Plasmodium falciparum Uncharacterized protein (PF3D7_1349000) [C0H5H8]

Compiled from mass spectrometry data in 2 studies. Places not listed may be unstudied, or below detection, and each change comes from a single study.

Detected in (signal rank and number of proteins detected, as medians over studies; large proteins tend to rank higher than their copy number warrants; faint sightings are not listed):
stage V gametocytes: #1200 of 2300 (1 study)
cultured cells: #2500 of 4100 (1 study)

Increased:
DPL deletion vs wild type, day 6 [Plasmodium falciparum IGP2 gametocytes in cultured human red blood cells]: 1.7-fold (n=4)
DPL deletion vs wild type, day 9 [Plasmodium falciparum IGP2 gametocytes in cultured human red blood cells]: 1.5-fold (n=4)